**Protein content of rat kidney measured by Zeno SWATH DIA [1-238 of 2857]**

Fresh-frozen rat kidney was digested into peptides and analysed by micro-flow liquid chromatography with data-independent acquisition (Zeno SWATH) on a ZenoTOF 7600. The same digest was injected repeatedly as part of a method comparison across rat organs, and proteins were quantified with DIA-NN.

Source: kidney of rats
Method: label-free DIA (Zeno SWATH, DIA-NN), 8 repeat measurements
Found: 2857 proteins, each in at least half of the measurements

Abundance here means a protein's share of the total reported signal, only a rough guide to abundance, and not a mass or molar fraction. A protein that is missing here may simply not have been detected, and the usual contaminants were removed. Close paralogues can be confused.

rank	symbol	accession	protein_name	abundance (%)
1	Eno1	P04764	Alpha-enolase	1
2	Atp1a1	P06685	Sodium/potassium-transporting ATPase subunit alpha-1	0.88
3	Hao2	Q07523	2-Hydroxyacid oxidase 2	0.78
4	H4c2	P62804	Histone H4	0.74
5	Atp5f1b	P10719	ATP synthase F(1) complex catalytic subunit beta, mitochondrial	0.72
6	Aldh6a1	Q02253	Methylmalonate-semialdehyde/malonate-semialdehyde dehydrogenase [acylating], mitochondrial	0.71
7	Cycs	P62898	Cytochrome c, somatic	0.66
8	Gsta3	P04904	Glutathione S-transferase alpha-3	0.64
9	Hspe1	P26772	10 kDa heat shock protein, mitochondrial	0.63
10	Akr1a1	P51635	Aldo-keto reductase family 1 member A1	0.61
11	Mdh1	O88989	Malate dehydrogenase, cytoplasmic	0.61
12	Atp5f1a	P15999	ATP synthase F(1) complex subunit alpha, mitochondrial	0.58
13	Rida	P52759	2-iminobutanoate/2-iminopropanoate deaminase	0.58
14	Vdac1	Q9Z2L0	Non-selective voltage-gated ion channel VDAC1	0.57
15	Gclc	P19468	Glutamate--cysteine ligase catalytic subunit	0.56
16	H2bc1	Q00729	Histone H2B type 1-A	0.54
17	P02761	P02761	Major urinary protein	0.53
18	Mdh2	P04636	Malate dehydrogenase, mitochondrial	0.51
19	Idh2	P56574	Isocitrate dehydrogenase [NADP], mitochondrial	0.51
20	Hspd1	P63039	60 kDa heat shock protein, mitochondrial	0.5
21	Alb	P02770	Albumin	0.48
22	Actb/Actg1	P60711	Actin, cytoplasmic 1	0.47
23	Mt-co2	P00406	Cytochrome c oxidase subunit 2	0.45
24	Slc25a5	Q09073	ADP/ATP translocase 2	0.43
25	Pgk1	P16617	Phosphoglycerate kinase 1	0.42
26	Sod1	P07632	Superoxide dismutase [Cu-Zn]	0.42
27	Gclm	P48508	Glutamate--cysteine ligase regulatory subunit	0.42
28	Akr7a3	P38918	Aldo-keto reductase family 7 member A3	0.41
29	Dlat	P08461	Dihydrolipoyllysine-residue acetyltransferase component of pyruvate dehydrogenase complex, mitochondrial	0.41
30	Prdx1	Q63716	Peroxiredoxin-1	0.41
31	Ass1	P09034	Argininosuccinate synthase	0.41
32	Ppia	P10111	Peptidyl-prolyl cis-trans isomerase A	0.41
33	Agxt2	Q64565	Alanine--glyoxylate aminotransferase 2, mitochondrial	0.4
34	H2ac18	P0CC09	Histone H2A type 2-A	0.4
35	Cox4i1	P10888	Cytochrome c oxidase subunit 4 isoform 1, mitochondrial	0.39
36	Glud1	P10860	Glutamate dehydrogenase 1, mitochondrial	0.38
37	Gapdh	P04797	Glyceraldehyde-3-phosphate dehydrogenase	0.38
38	Msn	O35763	Moesin	0.38
39	Ldhb	P42123	L-lactate dehydrogenase B chain	0.37
40	Aldob	P00884	Fructose-bisphosphate aldolase B	0.37
41	Acy1a	Q6AYS7	Aminoacylase-1A	0.37
42	Aadat	Q64602	Kynurenine/alpha-aminoadipate aminotransferase, mitochondrial	0.37
43	Mif	P30904	Macrophage migration inhibitory factor	0.37
44	Aco2	Q9ER34	Aconitate hydratase, mitochondrial	0.36
45	Atp5po	Q06647	ATP synthase peripheral stalk subunit OSCP, mitochondrial	0.35
46	Q00715	Q00715	Histone H2B type 1	0.34
47	Cat	P04762	Catalase	0.33
48	Hspa8	P63018	Heat shock cognate 71 kDa protein	0.33
49	Etfa	P13803	Electron transfer flavoprotein subunit alpha, mitochondrial	0.33
50	Acta1	P68136	Actin, alpha skeletal muscle	0.33
51	Gatm	P50442	Glycine amidinotransferase, mitochondrial	0.32
52	Atp1b1	P07340	Sodium/potassium-transporting ATPase subunit beta-1	0.32
53	Dlst	Q01205	Dihydrolipoyllysine-residue succinyltransferase component of 2-oxoglutarate dehydrogenase complex, mitochondrial	0.32
54	Hbb	P02091	Hemoglobin subunit beta-1	0.31
55	H1-4	P15865	Histone H1.4	0.31
56	Vdac2	P81155	Non-selective voltage-gated ion channel VDAC2	0.31
57	Cryz	Q6AYT0	Quinone oxidoreductase	0.31
58	Acat1	P17764	Acetyl-CoA acetyltransferase, mitochondrial	0.31
59	Hsp90ab1	P34058	Heat shock protein HSP 90-beta	0.3
60	Ywhae	P62260	14-3-3 protein epsilon	0.3
61	Sult1c2a	Q9WUW9	Sulfotransferase 1C2A	0.3
62	Myh9	Q62812	Myosin-9	0.3
63	Cox5b	P12075	Cytochrome c oxidase subunit 5B, mitochondrial	0.3
64	Actn4	Q9QXQ0	Alpha-actinin-4	0.29
65	Nme2	P19804	Nucleoside diphosphate kinase B	0.29
66	Txn	P11232	Thioredoxin	0.28
67	Tpm4	P09495	Tropomyosin alpha-4 chain	0.28
68	Gsta1	P00502	Glutathione S-transferase alpha-1	0.28
69	Ggt1	P07314	Glutathione hydrolase 1 proenzyme	0.28
70	Oat	P04182	Ornithine aminotransferase, mitochondrial	0.28
71	Ak4	Q9WUS0	Adenylate kinase 4, mitochondrial	0.28
72	Tpi1	P48500	Triosephosphate isomerase	0.27
73	Eef1a1	P62630	Elongation factor 1-alpha 1	0.27
74	Gulo	P10867	L-gulonolactone oxidase	0.26
75	Anpep	P15684	Aminopeptidase N	0.26
76	Aldh7a1	Q64057	Alpha-aminoadipic semialdehyde dehydrogenase	0.26
77	Dld	Q6P6R2	Dihydrolipoyl dehydrogenase, mitochondrial	0.26
78	Aldh2	P11884	Aldehyde dehydrogenase, mitochondrial	0.26
79	Pc	P52873	Pyruvate carboxylase, mitochondrial	0.26
80	Tubb4b	Q6P9T8	Tubulin beta-4B chain	0.26
81	Atp5f1d	P35434	ATP synthase F(1) complex subunit delta, mitochondrial	0.26
82	Oxct1	B2GV06	Succinyl-CoA:3-ketoacid coenzyme A transferase 1, mitochondrial	0.25
83	Dbi	P11030	Acyl-CoA-binding protein	0.24
84	Tpm3	Q63610	Tropomyosin alpha-3 chain	0.24
85	Tkt	P50137	Transketolase	0.24
86	Abhd14b	Q6DGG1	Putative protein-lysine deacylase ABHD14B	0.24
87	Hspa9	P48721	Stress-70 protein, mitochondrial	0.24
88	Cox5a	P11240	Cytochrome c oxidase subunit 5A, mitochondrial	0.24
89	Aldh1a1	P51647	Aldehyde dehydrogenase 1A1	0.24
90	Prdx5	Q9R063	Peroxiredoxin-5, mitochondrial	0.23
91	Ddah1	O08557	N(G),N(G)-dimethylarginine dimethylaminohydrolase 1	0.23
92	Ezr	P31977	Ezrin	0.23
93	H3-3b	P84245	Histone H3.3	0.23
94	Atp5pf	P21571	ATP synthase peripheral stalk subunit F6, mitochondrial	0.23
95	Slc25a3	P16036	Solute carrier family 25 member 3	0.23
96	Got2	P00507	Aspartate aminotransferase, mitochondrial	0.22
97	Slc25a4	Q05962	ADP/ATP translocase 1	0.22
98	Glyat	Q5PQT3	Glycine N-acyltransferase	0.22
99	Hint1	P62959	Adenosine 5'-monophosphoramidase HINT1	0.22
100	Dpp4	P14740	Dipeptidyl peptidase 4	0.22
101	Atp5f1c	P35435	ATP synthase F(1) complex subunit gamma, mitochondrial	0.22
102	Cox6c2	P11951	Cytochrome c oxidase subunit 6C-2	0.21
103	Lyz1	P00697	Lysozyme C-1	0.21
104	Hnrnpa2b1	A7VJC2	Heterogeneous nuclear ribonucleoproteins A2/B1	0.21
105	Atp5mf	D3ZAF6	ATP synthase F(0) complex subunit f, mitochondrial	0.21
106	Ptms	P04550	Parathymosin	0.21
107	Gpx3	P23764	Glutathione peroxidase 3	0.21
108	Sord	P27867	Sorbitol dehydrogenase	0.21
109	Comt	P22734	Catechol O-methyltransferase	0.21
110	Park7	O88767	Parkinson disease protein 7 homolog	0.2
111	Echs1	P14604	Enoyl-CoA hydratase, mitochondrial	0.2
112	Pebp1	P31044	Phosphatidylethanolamine-binding protein 1	0.2
113	Acaa2	P13437	3-ketoacyl-CoA thiolase, mitochondrial	0.2
114	Calb1	P07171	Calbindin	0.19
115	Aldh4a1	P0C2X9	Delta-1-pyrroline-5-carboxylate dehydrogenase, mitochondrial	0.19
116	Suclg1	P13086	Succinate--CoA ligase [ADP/GDP-forming] subunit alpha, mitochondrial	0.19
117	Tuba4a	Q5XIF6	Tubulin alpha-4A chain	0.19
118	Prdx6	O35244	Peroxiredoxin-6	0.19
119	Myl6	Q64119	Myosin light polypeptide 6	0.19
120	Etfb	Q68FU3	Electron transfer flavoprotein subunit beta	0.19
121	Eno3	P15429	Beta-enolase	0.19
122	Gstt2	P30713	Glutathione S-transferase theta-2	0.19
123	Acadm	P08503	Medium-chain specific acyl-CoA dehydrogenase, mitochondrial	0.19
124	Ywhaz	P63102	14-3-3 protein zeta/delta	0.19
125	Hsd17b10	O70351	3-hydroxyacyl-CoA dehydrogenase type-2	0.19
126	Pdhb	P49432	Pyruvate dehydrogenase E1 component subunit beta, mitochondrial	0.19
127	Cisd1	B0K020	CDGSH iron-sulfur domain-containing protein 1	0.19
128	Gstp1	P04906	Glutathione S-transferase P	0.19
129	Cndp2	Q6Q0N1	Cytosolic non-specific dipeptidase	0.18
130	Tst	P24329	Thiosulfate sulfurtransferase	0.18
131	Atp5me	P29419	ATP synthase F(0) complex subunit e, mitochondrial	0.18
132	Cpq	Q6IRK9	Carboxypeptidase Q	0.18
133	Atp5pd	P31399	ATP synthase peripheral stalk subunit d, mitochondrial	0.18
134	Nherf1	Q9JJ19	Na(+)/H(+) exchange regulatory cofactor NHE-RF1	0.18
135	Tf	P12346	Serotransferrin	0.18
136	Fh	P14408	Fumarate hydratase, mitochondrial	0.18
137	Glul	P09606	Glutamine synthetase	0.18
138	Pdzk1	Q9JJ40	Na(+)/H(+) exchange regulatory cofactor NHE-RF3	0.18
139	Prdx3	Q9Z0V6	Thioredoxin-dependent peroxide reductase, mitochondrial	0.18
140	Pfn1	P62963	Profilin-1	0.18
141	Idh1	P41562	Isocitrate dehydrogenase [NADP] cytoplasmic	0.18
142	Ak2	P29410	Adenylate kinase 2, mitochondrial	0.18
143	Pcbd1	P61459	Pterin-4-alpha-carbinolamine dehydratase	0.18
144	Pdha1	P26284	Pyruvate dehydrogenase E1 component subunit alpha, somatic form, mitochondrial	0.18
145	Pyroxd2	Q68FT3	Pyridine nucleotide-disulfide oxidoreductase domain-containing protein 2	0.17
146	Sdhb	P21913	Succinate dehydrogenase [ubiquinone] iron-sulfur subunit, mitochondrial	0.17
147	Gdi2	P50399	Rab GDP dissociation inhibitor beta	0.17
148	Cth	P18757	Cystathionine gamma-lyase	0.17
149	Uqcrc1	Q68FY0	Cytochrome b-c1 complex subunit 1, mitochondrial	0.17
150	Lrp2	P98158	Low-density lipoprotein receptor-related protein 2	0.17
151	Decr1	Q64591	2,4-dienoyl-CoA reductase [(3E)-enoyl-CoA-producing], mitochondrial	0.17
152	Hadh	Q9WVK7	Hydroxyacyl-coenzyme A dehydrogenase, mitochondrial	0.17
153	Rplp2	P02401	Large ribosomal subunit protein P2	0.17
154	Acsm2	O70490	Acyl-coenzyme A synthetase ACSM2, mitochondrial	0.16
155	Gss	P46413	Glutathione synthetase	0.16
156	Ca2	P27139	Carbonic anhydrase 2	0.16
157	Ctsb	P00787	Cathepsin B	0.16
158	Ndufv2	P19234	NADH dehydrogenase [ubiquinone] flavoprotein 2, mitochondrial	0.16
159	Vim	P31000	Vimentin	0.16
160	Rab1A	Q6NYB7	Ras-related protein Rab-1A	0.16
161	Rgn	Q03336	Regucalcin	0.16
162	Sdha	Q920L2	Succinate dehydrogenase [ubiquinone] flavoprotein subunit, mitochondrial	0.16
163	Phb1	P67779	Prohibitin 1	0.16
164	Rpl6	P21533	Large ribosomal subunit protein eL6	0.15
165	Eif5a	Q3T1J1	Eukaryotic translation initiation factor 5A-1	0.15
166	Ces1f	Q64573	Liver carboxylesterase 1F	0.15
167	Tuba1c	Q6AYZ1	Tubulin alpha-1C chain	0.15
168	Gpx1	P04041	Glutathione peroxidase 1	0.15
169	Atp5pb	P19511	ATP synthase peripheral stalk subunit b, mitochondrial	0.15
170	Trap1	Q5XHZ0	Heat shock protein 75 kDa, mitochondrial	0.15
171	Tkfc	Q4KLZ6	Triokinase/FMN cyclase	0.15
172	Aldoa	P05065	Fructose-bisphosphate aldolase A	0.15
173	Cfl1	P45592	Cofilin-1	0.15
174	Ahcy	P10760	Adenosylhomocysteinase	0.14
175	Pah	P04176	Phenylalanine-4-hydroxylase	0.14
176	Hmgb1	P63159	High mobility group protein B1	0.14
177	A1i3	P14046	Alpha-1-inhibitor 3	0.14
178	P11517	P11517	Hemoglobin subunit beta-2	0.14
179	Uqcrc2	P32551	Cytochrome b-c1 complex subunit 2, mitochondrial	0.14
180	Cotl1	B0BNA5	Coactosin-like protein	0.14
181	Sod2	P07895	Superoxide dismutase [Mn], mitochondrial	0.14
182	Mpst	P97532	3-mercaptopyruvate sulfurtransferase	0.14
183	Tufm	P85834	Elongation factor Tu, mitochondrial	0.13
184	Acy3	Q5M876	N-acyl-aromatic-L-amino acid amidohydrolase (carboxylate-forming)	0.13
185	Clic1	Q6MG61	Chloride intracellular channel protein 1	0.13
186	Fah	P25093	Fumarylacetoacetase	0.13
187	Taldo1	Q9EQS0	Transaldolase	0.13
188	Selenbp1	Q8VIF7	Methanethiol oxidase	0.13
189	Akr7a2	Q8CG45	Aflatoxin B1 aldehyde reductase member 2	0.13
190	Hadha	Q64428	Trifunctional enzyme subunit alpha, mitochondrial	0.13
191	Q5U2Q3	Q5U2Q3	Ester hydrolase C11orf54 homolog	0.13
192	Qdpr	P11348	Dihydropteridine reductase	0.13
193	Aqp1	P29975	Aquaporin-1	0.13
194	Rps27a	P62982	Ubiquitin-ribosomal protein eS31 fusion protein	0.13
195	Calm1/Calm2/Calm3	P0DP29	Calmodulin-1	0.13
196	Hsd17b4	P97852	Peroxisomal multifunctional enzyme type 2	0.13
197	Fahd1	Q6AYQ8	Oxaloacetate tautomerase FAHD1, mitochondrial	0.13
198	Enpep	P50123	Glutamyl aminopeptidase	0.13
199	Cltc	P11442	Clathrin heavy chain 1	0.13
200	Calr	P18418	Calreticulin	0.13
201	Cyb5a	P00173	Cytochrome b5	0.12
202	Prdx2	P35704	Peroxiredoxin-2	0.12
203	Rhoa	P61589	Transforming protein RhoA	0.12
204	Hnrnpa3	Q6URK4	Heterogeneous nuclear ribonucleoprotein A3	0.12
205	Iah1	Q711G3	Isoamyl acetate-hydrolyzing esterase 1 homolog	0.12
206	Clic4	Q9Z0W7	Chloride intracellular channel protein 4	0.12
207	Ldha	P04642	L-lactate dehydrogenase A chain	0.12
208	Eci1	P23965	Enoyl-CoA delta isomerase 1, mitochondrial	0.12
209	Ckb	P07335	Creatine kinase B-type	0.12
210	Ogdh	Q5XI78	2-oxoglutarate dehydrogenase complex component E1	0.12
211	Aldh9a1	Q9JLJ3	4-trimethylaminobutyraldehyde dehydrogenase	0.12
212	Cyp4a2	P20816	Cytochrome P450 4A2	0.12
213	Eef2	P05197	Elongation factor 2	0.12
214	Aco1	Q63270	Cytoplasmic aconitate hydratase	0.12
215	Cs	Q8VHF5	Citrate synthase, mitochondrial	0.11
216	Gpi	Q6P6V0	Glucose-6-phosphate isomerase	0.11
217	Hadhb	Q60587	Trifunctional enzyme subunit beta, mitochondrial	0.11
218	Pkm	P11980	Pyruvate kinase PKM	0.11
219	Cryl1	Q811X6	Lambda-crystallin homolog	0.11
220	H1-0	P43278	Histone H1.0	0.11
221	Gsta4	P14942	Glutathione S-transferase alpha-4	0.11
222	Pdzk1ip1	Q923S2	PDZK1-interacting protein 1	0.11
223	Hnrnpk	P61980	Heterogeneous nuclear ribonucleoprotein K	0.11
224	Ttr	P02767	Transthyretin	0.11
225	Hspa5	P06761	Endoplasmic reticulum chaperone BiP	0.11
226	Hsp90b1	Q66HD0	Endoplasmin	0.11
227	Sptan1	P16086	Spectrin alpha chain, non-erythrocytic 1	0.11
228	Ndrg1	Q6JE36	Protein NDRG1	0.11
229	Nit2	Q497B0	Omega-amidase NIT2	0.11
230	Acot2	O55171	Acyl-coenzyme A thioesterase 2, mitochondrial	0.11
231	Arf5	P84083	ADP-ribosylation factor 5	0.11
232	P4hb	P04785	Protein disulfide-isomerase	0.11
233	Ndufs1	Q66HF1	NADH-ubiquinone oxidoreductase 75 kDa subunit, mitochondrial	0.1
234	Gnai2	P04897	Guanine nucleotide-binding protein G(i) subunit alpha-2	0.1
235	Lgals1	P11762	Galectin-1	0.1
236	Amacr	P70473	Alpha-methylacyl-CoA racemase	0.1
237	Ndufs4	Q5XIF3	NADH dehydrogenase [ubiquinone] iron-sulfur protein 4, mitochondrial	0.1
238	Dync1h1	P38650	Cytoplasmic dynein 1 heavy chain 1	0.1

Proximal-tubule metabolic enzymes such as 2-hydroxyacid oxidase 2, alanine-glyoxylate aminotransferase 2, aldehyde dehydrogenase 6A1 and glutathione-synthesis enzymes rank high, alongside the Na+/K+-ATPase that drives tubular transport. Major urinary protein is detected; in male rats this protein family is filtered from blood and reabsorbed by the proximal tubule. Albumin partly reflects blood and filtrate in the tissue.